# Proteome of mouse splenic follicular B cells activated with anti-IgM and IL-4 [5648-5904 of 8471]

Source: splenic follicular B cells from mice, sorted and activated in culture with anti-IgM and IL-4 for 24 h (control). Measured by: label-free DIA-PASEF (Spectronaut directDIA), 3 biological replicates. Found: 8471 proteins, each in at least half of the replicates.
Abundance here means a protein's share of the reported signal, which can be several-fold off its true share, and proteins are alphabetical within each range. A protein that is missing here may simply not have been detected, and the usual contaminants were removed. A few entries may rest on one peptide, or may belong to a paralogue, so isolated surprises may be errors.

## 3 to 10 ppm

| symbol | protein |
| --- | --- |
| Abca7 | ATP-binding cassette sub-family A member 7 |
| Abhd17a | Alpha/beta hydrolase domain-containing protein 17A |
| Acot11 | Acyl-coenzyme A thioesterase 11 |
| Adprm | Manganese-dependent ADP-ribose/CDP-alcohol diphosphatase |
| Aga | N(4)-(beta-N-acetylglucosaminyl)-L-asparaginase |
| Agpat4 | 1-acyl-sn-glycerol-3-phosphate acyltransferase delta |
| Aldh3b1 | Aldehyde dehydrogenase family 3 member B1 |
| Alkbh7 | Alpha-ketoglutarate-dependent dioxygenase alkB homolog 7, mitochondrial |
| Ano10 | Anoctamin-10 |
| Aptx | Aprataxin |
| Arglu1 | Arginine and glutamate-rich protein 1 |
| Arhgap24 | Rho GTPase-activating protein 24 |
| Arhgef12 | Rho guanine nucleotide exchange factor 12 |
| Arl6 | ADP-ribosylation factor-like protein 6 |
| Armcx3 | Armadillo repeat-containing X-linked protein 3 |
| Asnsd1 | Asparagine synthetase domain-containing protein 1 |
| Atf7 | Cyclic AMP-dependent transcription factor ATF-7 |
| Atp13a2 | Polyamine-transporting ATPase 13A2 |
| Atxn1l | Ataxin-1-like |
| Atxn7l2 | B7Ataxin 7-like 2 |
| Bag4 | BAG family molecular chaperone regulator 4 |
| Bap1 | Ubiquitin carboxyl-terminal hydrolase BAP1 |
| Bcat1 | Branched-chain-amino-acid aminotransferase, cytosolic |
| Bcl2l1 | Bcl-2-like protein 1 |
| Bcl3 | B-cell lymphoma 3 protein homolog |
| Bloc1s3 | Biogenesis of lysosome-related organelles complex 1 subunit 3 |
| Btbd9 | BTB/POZ domain-containing protein 9 |
| Camk2a | Calcium/calmodulin-dependent protein kinase type II subunit alpha |
| Capn15 | Calpain-15 |
| Ccdc77 | Coiled-coil domain-containing protein 77 |
| Ccdc97 | Coiled-coil domain-containing protein 97 |
| Cd247 | T-cell surface glycoprotein CD3 zeta chain |
| Cdc34 | Ubiquitin-conjugating enzyme E2 R1 |
| Cdh17 | Cadherin-17 |
| Cenpv | Centromere protein V |
| Cep128 | Centrosomal protein of 128 kDa |
| Cep131 | Centrosomal protein of 131 kDa |
| Cers5 | Ceramide synthase 5 |
| Cfap36 | Cilia- and flagella-associated protein 36 |
| Chka | Choline kinase alpha |
| Chmp5 | Charged multivesicular body protein 5 |
| Chmp6 | Charged multivesicular body protein 6 |
| Clec16a | Protein CLEC16A |
| Cmtm6 | CKLF-like MARVEL transmembrane domain-containing protein 6 |
| Cript | Cysteine-rich PDZ-binding protein |
| Crtc1 | CREB-regulated transcription coactivator 1 |
| Cry2 | Cryptochrome-2 |
| Crybg1 | A0A0G2Crystallin beta-gamma domain containing 1 |
| Dcaf4 | A0A1Y7DDB1 and CUL4 associated factor 4 |
| Dctn6 | Dynactin subunit 6 |
| Dgkh | Diacylglycerol kinase eta |
| Dmac2 | Distal membrane-arm assembly complex protein 2 |
| Dmac2l | ATP synthase subunit s, mitochondrial |
| Dnajc19 | Mitochondrial import inner membrane translocase subunit TIM14 |
| Dnmt3b | DNA (cytosine-5)-methyltransferase 3B |
| Dolpp1 | Dolichyldiphosphatase 1 |
| Dpagt1 | UDP-N-acetylglucosamine--dolichyl-phosphate N-acetylglucosaminephosphotransferase |
| Dtd1 | D-aminoacyl-tRNA deacylase 1 |
| Dtd2 | D-aminoacyl-tRNA deacylase 2 |
| Dus1l | tRNA-dihydrouridine(16/17) synthase [NAD(P)(+)]-like |
| Dusp23 | Dual specificity protein phosphatase 23 |
| Ehd2 | EH domain-containing protein 2 |
| Elovl5 | Very long chain fatty acid elongase 5 |
| Emc10 | ER membrane protein complex subunit 10 |
| Entpd1 | Ectonucleoside triphosphate diphosphohydrolase 1 |
| Erg28 | Ergosterol biosynthetic protein 28 homolog |
| Eurl | Protein EURL homolog |
| Evi2a | Protein EVI2A |
| Evi2b | Protein EVI2B |
| Ext2 | Exostosin-2 |
| Fahd1 | Oxaloacetate tautomerase FAHD1, mitochondrial |
| Fam151b | Protein FAM151B |
| Fam193a | Protein FAM193A |
| Fam210a | Protein FAM210A |
| Fam241a | Uncharacterized protein FAM241A |
| Fbrs | Probable fibrosin-1 |
| Fbxl18 | E9F-box and leucine-rich repeat protein 18 |
| Fbxo30 | F-box only protein 30 |
| Fnip1 | Folliculin-interacting protein 1 |
| Foxj2 | Forkhead box protein J2 |
| Fut11 | GDP-fucose protein O-fucosyltransferase 4 |
| Fyco1 | FYVE and coiled-coil domain-containing protein 1 |
| Garre1 | Q6DUF4745 domain-containing protein |
| Gca | Grancalcin |
| Gemin6 | Gem-associated protein 6 |
| Gna15 | Guanine nucleotide-binding protein subunit alpha-15 |
| Gng5 | Guanine nucleotide-binding protein G(I)/G(S)/G(O) subunit gamma-5 |
| Gorasp1 | Golgi reassembly-stacking protein 1 |
| Gramd2b | GRAM domain-containing protein 2B |
| Gstcd | Glutathione S-transferase C-terminal domain-containing protein |
| Gxylt1 | Glucoside xylosyltransferase 1 |
| H2-Q8 | H-2 class I histocompatibility antigen, Q8 alpha chain |
| Hax1 | HCLS1-associated protein X-1 |
| Heg1 | Protein HEG homolog 1 |
| Herpud1 | Homocysteine-responsive endoplasmic reticulum-resident ubiquitin-like domain member 1 protein |
| Hivep3 | Transcription factor HIVEP3 |
| Hmgxb3 | G3X9HMG box domain containing 3 |
| Hps4 | BLOC-3 complex member HPS4 |
| Hpse | Heparanase |
| Ice2 | Little elongation complex subunit 2 |
| Icmt | Protein-S-isoprenylcysteine O-methyltransferase |
| Ift122 | Intraflagellar transport protein 122 homolog |
| Ift27 | Intraflagellar transport protein 27 homolog |
| Ip6k1 | Inositol hexakisphosphate kinase 1 |
| Iqgap2 | Ras GTPase-activating-like protein IQGAP2 |
| Kctd10 | BTB/POZ domain-containing adapter for CUL3-mediated RhoA degradation protein 3 |
| Kctd14 | A0A0U1Potassium channel tetramerisation domain containing 14 |
| Kif20b | Kinesin-like protein KIF20B |
| Klhl11 | Kelch-like protein 11 |
| Kmt5a | N-lysine methyltransferase KMT5A |
| Kxd1 | KxDL motif-containing protein 1 |
| Lcp2 | Lymphocyte cytosolic protein 2 |
| Lmbrd1 | Lysosomal cobalamin transport escort protein LMBD1 |
| Lpcat2 | Lysophosphatidylcholine acyltransferase 2 |
| Lpcat4 | Lysophospholipid acyltransferase LPCAT4 |
| Lrif1 | Ligand-dependent nuclear receptor-interacting factor 1 |
| Lrig2 | Leucine-rich repeats and immunoglobulin-like domains protein 2 |
| Lrrc2 | Leucine-rich repeat-containing protein 2 |
| Lsm11 | U7 snRNA-associated Sm-like protein LSm11 |
| Lxn | Latexin |
| Lyrm4 | LYR motif-containing protein 4 |
| Man2a2 | Alpha-mannosidase 2x |
| Mapk11 | Mitogen-activated protein kinase 11 |
| Mbd4 | Methyl-CpG-binding domain protein 4 |
| Mbp | Myelin basic protein |
| Med22 | Mediator of RNA polymerase II transcription subunit 22 |
| Mettl5 | rRNA N(6)-adenosine-methyltransferase METTL5 |
| Mfge8 | Lactadherin |
| Mgst1 | Microsomal glutathione S-transferase 1 |
| Micu1 | Calcium uptake protein 1, mitochondrial |
| Minpp1 | Multiple inositol polyphosphate phosphatase 1 |
| Mitd1 | MIT domain-containing protein 1 |
| Mknk2 | MAP kinase-interacting serine/threonine-protein kinase 2 |
| Mon1a | Vacuolar fusion protein MON1 homolog A |
| Morf4l2 | Mortality factor 4-like protein 2 |
| Mpp7 | MAGUK p55 subfamily member 7 |
| Mppe1 | Metallophosphoesterase 1 |
| Mrps18c | Small ribosomal subunit protein bS18m |
| Msl3 | MSL complex subunit 3 |
| Mul1 | Mitochondrial ubiquitin ligase activator of NFKB 1 |
| Myo9a | Unconventional myosin-IXa |
| Mzt1 | Mitotic-spindle organizing protein 1 |
| Naf1 | H/ACA ribonucleoprotein complex non-core subunit NAF1 |
| Naip2 | Baculoviral IAP repeat-containing protein 1b |
| Ndufaf6 | NADH dehydrogenase (ubiquinone) complex I, assembly factor 6 |
| Nedd4 | E3 ubiquitin-protein ligase NEDD4 |
| Nek8 | Serine/threonine-protein kinase Nek8 |
| Nphp3 | Nephrocystin-3 |
| Nr1h2 | Oxysterols receptor LXR-beta |
| Nufip1 | FMR1-interacting protein NUFIP1 |
| Orc6 | Origin recognition complex subunit 6 |
| P04945 | Ig kappa chain V-VI region NQ2-6.1 |
| Per1 | Period circadian protein homolog 1 |
| Pex7 | Peroxisomal targeting signal 2 receptor |
| Phc3 | Polyhomeotic-like protein 3 |
| Phka2 | Phosphorylase b kinase regulatory subunit alpha, liver isoform |
| Phldb3 | E9Pleckstrin homology like domain, family B, member 3 |
| Phospho2 | Pyridoxal phosphate phosphatase PHOSPHO2 |
| Pigb | GPI alpha-1,2-mannosyltransferase 3 |
| Pmf1 | Polyamine-modulated factor 1 |
| Ppfibp2 | Liprin-beta-2 |
| Ppm1e | Protein phosphatase 1E |
| Ppm1m | Protein phosphatase 1M |
| Ppp1r37 | Protein phosphatase 1 regulatory subunit 37 |
| Ppp6r2 | Serine/threonine-protein phosphatase 6 regulatory subunit 2 |
| Prdm15 | PR domain zinc finger protein 15 |
| Prkar2b | cAMP-dependent protein kinase type II-beta regulatory subunit |
| Prkci | Protein kinase C iota type |
| Prkx | cAMP-dependent protein kinase catalytic subunit PRKX |
| Proser1 | Proline and serine-rich protein 1 |
| Prr5 | Proline-rich protein 5 |
| Ptp4a3 | Protein tyrosine phosphatase type IVA 3 |
| Pusl1 | tRNA pseudouridine synthase-like 1 |
| R3hcc1l | Coiled-coil domain-containing protein R3HCC1L |
| Rab32 | Ras-related protein Rab-32 |
| Rad9a | Cell cycle checkpoint control protein RAD9A |
| Rangrf | Ran guanine nucleotide release factor |
| Rcn1 | Reticulocalbin-1 |
| Retreg2 | Reticulophagy regulator 2 |
| Rex1bd | Required for excision 1-B domain-containing protein |
| Rft1 | Man(5)GlcNAc(2)-PP-dolichol translocation protein RFT1 |
| Rfxank | DNA-binding protein RFXANK |
| Rhbdf2 | Inactive rhomboid protein 2 |
| Rnf216 | E3 ubiquitin-protein ligase RNF216 |
| Rogdi | Protein rogdi homolog |
| Rrp36 | Ribosomal RNA processing protein 36 homolog |
| Rundc1 | RUN domain-containing protein 1 |
| Rusc1 | AP-4 complex accessory subunit RUSC1 |
| Samd4b | Protein Smaug homolog 2 |
| Scamp4 | Secretory carrier-associated membrane protein 4 |
| Sdc4 | Syndecan-4 |
| Selenoi | Ethanolaminephosphotransferase 1 |
| Selenos | Selenoprotein S |
| Serpinf1 | Pigment epithelium-derived factor |
| Sfi1 | Protein SFI1 homolog |
| Sgf29 | SAGA-associated factor 29 |
| Sipa1l1 | Signal-induced proliferation-associated 1-like protein 1 |
| Slc12a2 | Solute carrier family 12 member 2 |
| Slc25a16 | Solute carrier family 25 member 16 |
| Slc25a17 | Peroxisomal membrane protein PMP34 |
| Slc25a32 | Solute carrier family 25 member 32 |
| Slc33a1 | Acetyl-coenzyme A transporter 1 |
| Smap | Small acidic protein |
| Snx11 | Sorting nexin-11 |
| Sord | Sorbitol dehydrogenase |
| Srr | Serine racemase |
| Ssna1 | Microtubule nucleation factor SSNA1 |
| Stk11 | Serine/threonine-protein kinase STK11 |
| Stx17 | Syntaxin-17 |
| Taf1b | TATA box-binding protein-associated factor RNA polymerase I subunit B |
| Tatdn2 | B7TatD DNase domain containing 2 |
| Tbc1d14 | TBC1 domain family member 14 |
| Tbc1d20 | TBC1 domain family member 20 |
| Tbc1d7 | TBC1 domain family member 7 |
| Tfb2m | Dimethyladenosine transferase 2, mitochondrial |
| Them4 | Acyl-coenzyme A thioesterase THEM4 |
| Thtpa | Thiamine-triphosphatase |
| Timm21 | Mitochondrial import inner membrane translocase subunit Tim21 |
| Tk1 | Thymidine kinase, cytosolic |
| Tm6sf1 | Transmembrane 6 superfamily member 1 |
| Tmed3 | Transmembrane emp24 domain-containing protein 3 |
| Tmem109 | Voltage-gated monoatomic cation channel TMEM109 |
| Tmem115 | Transmembrane protein 115 |
| Tmem14c | Transmembrane protein 14C |
| Tmem165 | Putative divalent cation/proton antiporter TMEM165 |
| Tmem192 | Transmembrane protein 192 |
| Tmem63a | Mechanosensitive cation channel TMEM63A |
| Tmem70 | Transmembrane protein 70, mitochondrial |
| Trappc14 | Trafficking protein particle complex subunit 14 |
| Trappc6a | Trafficking protein particle complex subunit 6A |
| Trim35 | E3 ubiquitin-protein ligase TRIM35 |
| Trio | Triple functional domain protein |
| Trip13 | Pachytene checkpoint protein 2 homolog |
| Trmt44 | Probable tRNA (uracil-O(2)-)-methyltransferase |
| Trnau1ap | tRNA selenocysteine 1-associated protein 1 |
| Trub2 | Pseudouridylate synthase TRUB2, mitochondrial |
| Tsr3 | 18S rRNA aminocarboxypropyltransferase |
| Ttc13 | A0A1L1Tetratricopeptide repeat domain 13 |
| Ttc22 | Tetratricopeptide repeat protein 22 |
| Ttyh3 | Protein tweety homolog 3 |
| Twnk | Twinkle mtDNA helicase |
| Ube2j2 | Ubiquitin-conjugating enzyme E2 J2 |
| Vamp3 | Vesicle-associated membrane protein 3 |
| Vcpkmt | Protein N-lysine methyltransferase METTL21D |
| Wdr13 | WD repeat-containing protein 13 |
| Wdr41 | WD repeat-containing protein 41 |
| Wdr47 | WD repeat-containing protein 47 |
| Wdr83 | WD repeat domain-containing protein 83 |
| Wdr90 | WD repeat-containing protein 90 |
| Wrn | Bifunctional 3'-5' exonuclease/ATP-dependent helicase WRN |
| Zc3h12a | Endoribonuclease ZC3H12A |
| Zcchc9 | Zinc finger CCHC domain-containing protein 9 |
| Zcrb1 | Zinc finger CCHC-type and RNA-binding motif-containing protein 1 |
| Zdhhc21 | Palmitoyltransferase ZDHHC21 |
| Zfp26 | Zinc finger protein 26 |
| Zmym5 | Zinc finger MYM-type protein 5 |
| Znf335 | Zinc finger protein 335 |